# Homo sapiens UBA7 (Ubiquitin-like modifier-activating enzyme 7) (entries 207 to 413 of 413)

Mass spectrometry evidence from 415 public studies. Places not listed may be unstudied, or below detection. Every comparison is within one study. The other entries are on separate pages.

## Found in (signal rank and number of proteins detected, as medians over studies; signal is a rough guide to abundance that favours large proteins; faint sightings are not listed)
* MOLT-4 cells	#3200 of 6100 (1 study)
* U251 cells	#3000 of 5400 (1 study)
* U937 cells	#3400 of 6800 (2 studies, 3200 to 3600)
* kidney tubulointerstitium	#3400 of 6800 (1 study)
* MOLM-13 cells	#3600 of 7600 (2 studies, 2400 to 4900)
* MV4-11 cells	#3500 of 7000 (4 studies, 2600 to 4400)
* stem cell-derived cardiomyocyte aggregates	#2700 of 4000 (1 study)
* choroid plexus organoids	#3400 of 6300 (1 study)
* HFFF-TERT fibroblasts	#3500 of 6900 (2 studies, 2500 to 4500)
* osteoblasts	#3600 of 7100 (1 study)
* HPNE cells	#3000 of 4900 (1 study)
* Capan-2 cells	#3000 of 4900 (1 study)
* transplanted colon organoids	#3500 of 6700 (1 study)
* colon	#2900 of 4400 (5 studies, 1600 to 3000)
* umbilical vein endothelial cells	#3300 of 5900 (3 studies, 2400 to 3600)
* HFF-1 cells	#3700 of 7200 (2 studies, 2600 to 4800)
* HepAD38 cells	#2900 of 4400 (1 study)
* T2 cells	#3000 of 4700 (1 study)
* NB1 cells	#4000 of 8300 (2 studies, 2700 to 5300)
* MDA-MB-231 cells	#3700 of 7000 (9 studies, middle half 3100 to 3900)
* temporal artery	#2800 of 4200 (1 study)
* liver endothelial cells	#4000 of 8400 (1 study)
* liver sinusoidal endothelial cells	#3700 of 6800 (1 study)
* endothelial colony forming cells	#4100 of 8300 (1 study)
* DKFZ-BT40 cells	#3400 of 5600 (1 study)
* A2780 cells	#3100 of 4900 (1 study)
* oral squamous cell carcinoma	#3000 of 4600 (1 study)
* aortic endothelial cells	#3500 of 6100 (2 studies, 2400 to 4700)
* glioma stem cells	#3800 of 7000 (1 study)
* brain microvascular endothelial cells	#3700 of 6500 (2 studies)
* subcutaneous adipose tissue	#3200 of 4800 (2 studies, 2500 to 3800)
* SUM159PT cells	#3500 of 5600 (1 study)
* LPS141 cells	#4200 of 8200 (1 study)
* tumor pericytes	#3500 of 5600 (1 study)
* DKFZ-BT66 cells	#3500 of 5700 (1 study)
* HFFF-TERT fibroblasts (Homo sapiens with Vaccinia virus)	#3900 of 6900 (2 studies, 2900 to 4800)
* kidney tubules	#3300 of 5000 (1 study)
* MM.1S cells	#4000 of 7000 (3 studies, 1700 to 4100)
* KBM-7 cells	#4100 of 7500 (1 study)
* brain	#3800 of 6300 (1 study)
* BJ-5ta cells	#3800 of 6400 (1 study)
* kidney endothelial cells	#4400 of 8500 (1 study)
* HUVEC	#4400 of 8500 (3 studies, 2700 to 4700)
* U1 cells (Homo sapiens with Human immunodeficiency virus 1)	#3800 of 6400 (1 study)
* lymphoma cell lines	#4600 of 9100 (1 study)
* dermal microvascular endothelial cells	#3900 of 6500 (1 study)
* head and neck squamous cell carcinoma tumor	#4600 of 9200 (1 study)
* HMy2.C1R cells	#4300 of 7700 (1 study)
* EGI-1 cells	#3700 of 5800 (1 study)
* granulosa cells	#3700 of 5700 (1 study)
* Jurkat cells	#4300 of 7600 (2 studies)
* T-ALL cells	#4300 of 7500 (1 study)
* lung endothelial cells	#4600 of 8500 (1 study)
* brain endothelial cells	#4700 of 8500 (1 study)
* giant cell tumor of bone cells	#4300 of 7000 (1 study)
* EA.hy926 cells	#4600 of 7900 (2 studies, 4200 to 4900)
* enteroids	#4100 of 6300 (1 study)
* LS1034 cells	#4600 of 7900 (1 study)
* SK-MEL-28 cells	#5400 of 11000 (1 study)
* SNU-423 cells	#4300 of 6600 (1 study)
* hTERT RPE-1 cells	#4600 of 7800 (2 studies, 4200 to 5100)
* Calu-3 cells (Homo sapiens with Severe acute respiratory syndrome coronavirus 2)	#4600 of 7400 (1 study)
* LNCaP AI cells	#4400 of 6700 (1 study)
* exocrine pancreas	#4400 of 6700 (1 study)
* cardiac endothelial cells	#4900 of 8400 (1 study)
* skin organoid epidermis	#4500 of 7100 (1 study)
* HepG2 cells	#4900 of 8000 (6 studies, 1100 to 5700)
* urothelial cells	#4700 of 7500 (1 study)
* renal proximal tubular epithelial cells (Homo sapiens with BK polyomavirus)	#4800 of 7500 (1 study)
* TT cells	#4900 of 8100 (1 study)
* renal proximal tubular epithelial cells	#4800 of 7500 (1 study)
* SK-MEL-147 cells	#4900 of 8000 (1 study)
* HT-1080 cells	#5200 of 8500 (2 studies, 5000 to 5300)
* HFFF2 cells	#4600 of 6700 (1 study)
* HaCaT cells	#5300 of 9000 (2 studies, 5000 to 5600)
* PSN1 cells	#5300 of 8900 (1 study)
* MFM223 and MDA-MB-231 cells	#4700 of 6900 (1 study)
* urothelial cells (Homo sapiens with BK polyomavirus)	#4900 of 7500 (1 study)
* HMC3 cells	#5100 of 8200 (1 study)
* SH-SY5Y cells	#5300 of 8400 (1 study)
* LS180 cells	#6000 of 11000 (1 study)
* retinal pigment epithelium	#4900 of 7100 (1 study)
* blood outgrowth endothelial cells	#5300 of 8300 (1 study)
* colon organoids	#5000 of 7500 (1 study)
* LM2 cells	#5100 of 7400 (1 study)
* MD55A3 cells	#5200 of 7700 (1 study)
* NCI-H660 cells	#5900 of 9500 (1 study)
* K562 cells	#5600 of 8100 (1 study)
* U2OS cells	#5800 of 8700 (1 study)
* D283 Med cells	#6100 of 9600 (1 study)
* 1321N1 cells	#6700 of 11000 (1 study)
* Huh7 cells	#6900 of 11000 (1 study)
* HEK293 cells	#7200 of 11000 (1 study)

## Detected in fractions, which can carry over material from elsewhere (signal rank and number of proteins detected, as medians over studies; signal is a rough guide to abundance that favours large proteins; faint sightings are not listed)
* fibroblasts, cytosol (Homo sapiens with Murine respirovirus)	#1700 of 5900 (1 study)
* fibroblasts, cytosol	#1800 of 6100 (1 study)

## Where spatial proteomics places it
* cytosol	SGBS adipocytes, SGBS preadipocytes, THP-1 cells

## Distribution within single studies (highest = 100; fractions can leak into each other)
* thyroid cancer cells 100, haematopoietic and lymphoid cancer cell lines 86, pleura cancer cell lines 78, kidney cancer cell lines 75, down to endometrium cancer cell lines 24
* HCC70 cells 100, HCC1187 cells 71, HCC1937 cells 50, HCC1569 cells 30, down to MCF7 cells 18
* BT-20 cells 100, HCC38 cells 66, T47D cells 35, SUM149PT cells 26, down to MCF7 cells 20
* SUM185PE cells 100, MDA-MB-231 cells 100, MDA-MB-468 cells 80, HCC1937 cells 71, down to HCC2157 cells 31
* foreskin fibroblasts 100, embryoid bodies 13, induced pluripotent stem cells 12
* SD-1 cells 100, SET-2 cells 95, ML-2 cells 92, MM1 cells 86, down to Kasumi-1 cells 3
* COG-LL-355h cells 100, TALL-104 cells 96, COG-LL-356h cells 81, CCRF-SB cells 80, down to Jurkat cells 19
* HUVEC 100, iPSC-derived endothelial cells 18
* A431 cells 100, NCI-H1975 cells 54, SK-MEL-2 cells 36, LPS141 cells 24, down to SK-MEL-147 cells 15
* SW1990 cells 100, Panc 10.05 cells 4, HPAC cells 2, MIA PaCa-2 cells 1
* GAMG cells 100, Jurkat cells 2, MCF7 cells 2, RKO cells 1, down to LNCaP cells 1
* NOMO-1 cells 100, MOLM-16 cells 70, K562 cells 24
* fractions of MDA-MB-231 cells: small extracellular vesicles 100, motile vesicles 53, blebbisomes 49, large extracellular vesicles 34

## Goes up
* gefitinib (48 h) vs untreated, both with control siRNA [human A431 epidermoid carcinoma cells]: 1.7-fold (n=3)
* wild-type IFN-beta 10x vs mock [human A549 lung epithelial cells carrying an ISG15-promoter Renilla reporter (AIR cells)]: quantified only in WT IFNb 10x (n=3)
* IFN-beta deltaS13 1x vs mock [human A549 lung epithelial cells carrying an ISG15-promoter Renilla reporter (AIR cells)]: quantified only in dS13 IFNb 1x (n=3)
* IFN-beta deltaS13 10x vs mock [human A549 lung epithelial cells carrying an ISG15-promoter Renilla reporter (AIR cells)]: quantified only in dS13 IFNb 10x (n=3)
* IFN-beta deltaS13 vs wild-type IFN-beta, both at 1x dose [human A549 lung epithelial cells carrying an ISG15-promoter Renilla reporter (AIR cells)]: 6.2-fold (n=3)
* osteogenic induction for 14 days vs growth medium (day 0), mock control cells [human ASC/TERT1 adipose-derived mesenchymal stem cells carrying an empty vector]: 1.7-fold (n=3)
* osteogenic induction for 14 days vs growth medium (day 0), control shRNA cells [human ASC/TERT1 adipose-derived mesenchymal stem cells carrying a control shRNA vector]: 1.7-fold (n=3)
* interferon gamma vs untreated [cultured human brain endothelial cells]: 1.7-fold (n=3)
* ancestral SARS-CoV-2 (3 days) vs UV-inactivated ancestral virus [human Calu-3 lung adenocarcinoma cells]: 1.9-fold (n=3)
* ancestral SARS-CoV-2 (3 days) vs not infected [human Calu-3 lung adenocarcinoma cells]: 1.9-fold (n=3)
* alpha variant SARS-CoV-2 (3 days) vs not infected [human Calu-3 lung adenocarcinoma cells]: 1.6-fold (n=3)
* ancestral SARS-CoV-2 (7 days) vs UV-inactivated ancestral virus [human Calu-3 lung adenocarcinoma cells]: 1.9-fold (n=3); this study has 2 more such comparisons
* inflamed Crohn's disease vs non-IBD control [colon mucosa from surgical resections of humans]: 1.6-fold (n=8)
* LIN28B siRNA vs non-targeting control siRNA [human Daoy medulloblastoma cells]: 1.6-fold (n=3)
* USP18 knockout vs wild type, both treated with IFN [human HAP1 cells]: quantified only in KO + IFN (n=3)
* IFNα2a vs untreated, in USP18 knockout [human HAP1 cells]: quantified only in KO + IFN (n=3)
* HCMV infection (48 h) vs mock, in wild-type cells [human HFF-1 foreskin fibroblasts]: 2.8-fold (n=4)
* HCMV infection (72 h) vs mock, in wild-type cells [human HFF-1 foreskin fibroblasts]: 1.6-fold (n=4)
* HCMV infection (48 h) vs mock, in ZAP knockout cells [human HFF-1 foreskin fibroblasts]: 4.4-fold (n=4)
* HCMV infection (72 h) vs mock, in ZAP knockout cells [human HFF-1 foreskin fibroblasts]: 1.6-fold (n=4)
* venetoclax-azacitidine resistant subline vs parental [human HL-60 acute myeloid leukemia cells]: 2.5-fold (n=4)
* serum starvation (0.01% FBS, 1 day) vs complete medium [proliferative early-passage human IMR90 lung fibroblasts]: 2-fold (n=3)
* day 60 vs day 5 of maturation, cTnC D65A mutant [human iPSC-derived cardiomyocytes]: quantified only in D65A day 60 flat (n=3)
* passage 0 vs day 17 of differentiation [human induced pluripotent stem cells differentiated into keratinocytes in culture]: 4.8-fold (n=5)
* basal-out suspension culture vs Matrigel culture, both in differentiation medium for 6 days [human jejunal enteroids derived from adult stem cells]: 2.9-fold (n=4)
* apical-out suspension culture vs Matrigel culture, both in differentiation medium for 6 days [human jejunal enteroids derived from adult stem cells]: 2.2-fold (n=4)
* hepatocellular carcinoma vs intrahepatic cholangiocarcinoma on normal liver [fresh-frozen tumour tissue from patients with liver or bile duct cancers]: 3.4-fold (n=6)
* TGF-β1 (10 days) vs untreated [human MCF10A cells]: 1.3-fold (n=2)
* palbociclib (7 days) vs DMSO, in serum-containing medium [human MDA-MB-231 breast cancer cells]: 2.1-fold (n=2)
* palbociclib (7 days) vs DMSO, serum-free medium for the last 24 h [human MDA-MB-231 breast cancer cells]: 1.6-fold (n=3)
* CAF-induced MDSC vs immature dendritic cells [monocyte-derived myeloid cells from healthy human blood donors]: 1.5-fold (n=3)
* IGF1 supplementation vs none, day 5 of differentiation [primary human myotubes differentiated in culture from skeletal muscle myoblasts in serum-free medium]: 2.5-fold (n=4)
* IFN-γ (24 h) vs no IFN-γ, both with negative control siRNA [human NCI-H1944 lung adenocarcinoma cells]: 1.7-fold (n=3)
* IFN-γ (48 h) vs no IFN-γ, both with negative control siRNA [human NCI-H1944 lung adenocarcinoma cells]: 1.8-fold (n=3)
* IFN-γ (24 h) vs no IFN-γ, both with PTP4A1 siRNA [human NCI-H1944 lung adenocarcinoma cells]: 1.8-fold (n=3)
* IFN-γ (48 h) vs no IFN-γ, both with PTP4A1 siRNA [human NCI-H1944 lung adenocarcinoma cells]: 2-fold (n=3)
* sotorasib (3 days) vs DMSO [human pancreatic ductal adenocarcinoma cells]: 2.5-fold (n=3)
* sotorasib (5 days) vs DMSO [human pancreatic ductal adenocarcinoma cells]: 1.9-fold (n=3)
* day 3 vs day 0 of neuronal induction, 2D culture [human ReNcell neural stem cells differentiated into neurons]: 1.9-fold (n=2)
* day 8 vs day 0 of neuronal induction, 2D culture [human ReNcell neural stem cells differentiated into neurons]: 3.5-fold (n=2)
* day 18 vs day 0 of neuronal induction, 2D culture [human ReNcell neural stem cells differentiated into neurons]: 3.4-fold (n=2)
* day 8 vs day 0 of neuronal induction, 3D culture [human ReNcell neural stem cells differentiated into neurons]: 1.4-fold (n=2)
* palbociclib alone (enlarged) vs palbociclib plus Torin1 for 6 days [human RPE1 cells arrested in G1 with palbociclib]: 1.4-fold (n=3)
* IFNγ priming vs no priming, both infected with EPEC-0 for 2 h [human SNU-C5 colorectal cancer cells]: 2.9-fold (n=2)
* IFNγ priming vs no priming, both infected with EPEC-1 for 2 h [human SNU-C5 colorectal cancer cells]: 3.3-fold (n=2)
* periprosthetic joint infection vs non-infectious arthroplasty failure [sonicate fluid from arthroplasty components removed at revision surgery from people]: 2.5-fold (n=24)
* interferon alpha (10 ng/mL, 16 h) vs untreated [human THP-1 monocytic cells]: 1.5-fold (n=3)
* 40 nM bis-HTE-dd-cGAMP for 18 h vs untreated [human THP-1 monocytic cells]: 1.9-fold (n=4)
* M1-like polarization (IFN-gamma + LPS) vs M0 macrophages [PMA-differentiated human THP-1 macrophages]: 1.6-fold (n=3)
* DON vs untreated [human U1 promonocytic cells latently infected with HIV-1]: 1.4-fold (n=3)
* DON plus prostratin vs untreated [human U1 promonocytic cells latently infected with HIV-1]: 1.4-fold (n=3)
* temozolomide for 3 days vs untreated [human U251 glioblastoma cells under continuous temozolomide treatment]: 2.4-fold (n=5)
* temozolomide for 6 days vs untreated [human U251 glioblastoma cells under continuous temozolomide treatment]: 2.3-fold (n=5)
* temozolomide for 10 days vs untreated [human U251 glioblastoma cells under continuous temozolomide treatment]: 1.8-fold (n=5)
* temozolomide for 13 days vs untreated [human U251 glioblastoma cells under continuous temozolomide treatment]: 1.7-fold (n=5)
* IFN-γ (24 h) vs untreated control at 24 h [human U-2 OS osteosarcoma cells]: quantified only in IFN-γ 24 h (n=3)
* reconditioning with whole blood vs decellularized [tissue-engineered human veins]: 2.4-fold (n=15)

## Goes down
* EBV infection (2 days) vs uninfected [primary B cells isolated from human peripheral blood and cultured]: 1.5-fold (n=3)
* EBV infection (4 days) vs uninfected [primary B cells isolated from human peripheral blood and cultured]: 1.7-fold (n=3)
* EBV infection (7 days) vs uninfected [primary B cells isolated from human peripheral blood and cultured]: 1.4-fold (n=3)
* ARDS vs healthy control [sorted CD14++CD16- classical blood monocytes of adults]: 2.1-fold (n=4)
* leukocyte adhesion deficiency vs healthy [purified blood neutrophil granulocytes from humans]: 1.6-fold (n=3)
* Plasmax vs DMEM culture medium [human CRL-1620 brain cancer cells]: 1.9-fold (n=3)
* NCGC-6782 (1 µM, 24 h) vs DMSO [human HT-1080 cells]: 3.2-fold (n=4)
* Inflachromene (5 days) vs untreated [proliferative early-passage human IMR90 lung fibroblasts]: 1.6-fold (n=3)
* DMAG-17 (3 days) vs untreated [proliferative early-passage human IMR90 lung fibroblasts]: 2-fold (n=3)
* iPSC 201B7 vs parental dermal fibroblasts [human induced pluripotent stem cells 201B7 vs human dermal fibroblasts HDF1388 in culture]: quantified only in Fibroblasts (n=3)
* large cell neuroendocrine carcinoma vs adenocarcinoma [early-stage non-small cell lung cancer tumours]: 1.3-fold (n=10)
* Melbourne Medium vs conventional DMEM, both in 2D culture [human MDA-MB-231 breast cancer cells]: 2-fold (n=4)
* EZH2 inhibitor vs DMSO [human OCI-Ly18 diffuse large B cell lymphoma cells]: 1.5-fold (n=4)
* DOT1L inhibitor plus EZH2 inhibitor vs DMSO [human OCI-Ly18 diffuse large B cell lymphoma cells]: 1.8-fold (n=4)
* JNJ-64619178 plus indisulam (96 h) vs DMSO [human PSN1 pancreatic cancer cells]: 1.8-fold (n=8)
* 10 µM TBBPA vs DMSO (8 days) [in vitro differentiated human SGBS adipocytes]: 2.2-fold (n=4)
* 10 µM TCBPA vs DMSO (8 days) [in vitro differentiated human SGBS adipocytes]: 1.7-fold (n=4)
* chronic vs acute stimulation at day 8 [in vitro stimulated primary human T cells]: 2-fold (n=3)
* PMA-differentiated M0 macrophages vs undifferentiated THP-1 monocytes [PMA-differentiated human THP-1 macrophages vs human THP-1 cells]: 1.9-fold (n=3)
* 10 µM ALGERNON (72 h) vs untreated [human U251 glioblastoma cells]: 1.8-fold (n=3)
* CPSF6 knockdown vs non-silencing control, both at 37 °C [human U-2 OS osteosarcoma cells]: 1.6-fold (n=4)
* 32 °C vs 37 °C in non-silencing control cells [human U-2 OS osteosarcoma cells]: quantified only in control 37 °C (n=4)
* 32 °C vs 37 °C in CPSF6 knockdown cells [human U-2 OS osteosarcoma cells]: quantified only in CPSF6 KD 37 °C (n=4)
* 1 mM glyoxal (48 h) vs untreated [primary human umbilical vein endothelial cells (HUVEC)]: 1.6-fold (n=4)
* TBXT-inhibiting DARPin D4 vs control DARPin E3_5, both with non-targeting sgRNA [human UM-Chor1 chordoma cells expressing Cas9]: quantified only in control (n=3)
* TBXT-inhibiting DARPin D4 vs control DARPin E3_5, both with IGFBP3 knockout [human UM-Chor1 chordoma cells expressing Cas9]: 2.6-fold (n=3)

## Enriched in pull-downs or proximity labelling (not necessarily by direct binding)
* IRE1α-TurboID vs V5-TurboID control, both with tunicamycin [streptavidin pull-downs of biotinylated proteins from human HMC-1.2 mast cell leukemia cells expressing IRE1α-TurboID vs streptavidin pull-downs of biotinylated proteins from human HMC-1.2 mast cell leukemia cells expressing V5-TurboID]: 6.4-fold (n=3)
* ISG15 pull-down in wild-type vs ISG15 knockout cells [anti-ISG15 immunoprecipitates from human MDA-MB-231 breast cancer cells]: quantified only in wild type (n=2)
* GFP-WDR34 wild type pull-down vs GFP alone [GFP-trap pull-downs from human RPE1 WDR34-knockout cells stably expressing GFP-tagged proteins, after DSP cross-linking]: 2.9-fold (n=3)

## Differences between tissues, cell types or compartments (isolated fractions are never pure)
* primary adipocytes vs stromal vascular fraction [Homo sapiens]: 2.3-fold lower (n=7)
* nucleus vs cytosol, resting cells [Homo sapiens CD4+ T cells]: 5.1-fold lower (n=3)
* membrane/organelle fraction vs cytosol, resting cells [Homo sapiens CD4+ T cells]: 4.4-fold lower (n=3)
* fibroblasts vs iPSCs [Homo sapiens]: 7.9-fold higher (n=3)
* hepatic stellate cells vs hepatocytes [Homo sapiens]: 2.9-fold higher (n=3)
* HUVECs vs iPSCs [Homo sapiens]: quantified only in HUVEC (n=3)
* KURAMOCHI vs OVSAHO cells [Homo sapiens]: 3.6-fold higher (n=6)
* KURAMOCHI vs NIHOVCAR3 cells [Homo sapiens]: quantified only in KURAMOCHI (n=6)
* KURAMOCHI vs CAOV3 cells [Homo sapiens]: 2.8-fold higher (n=6)
* MoVes vs small EVs [extracellular vesicles from human MDA-MB-231 breast cancer cells]: 1.8-fold lower (n=3)
* stroma vs tumor epithelium [Homo sapiens]: 2.2-fold higher (n=15)
* fibroblast-like synoviocytes vs mesenchymal stromal cells [Homo sapiens]: 2.1-fold higher (n=5)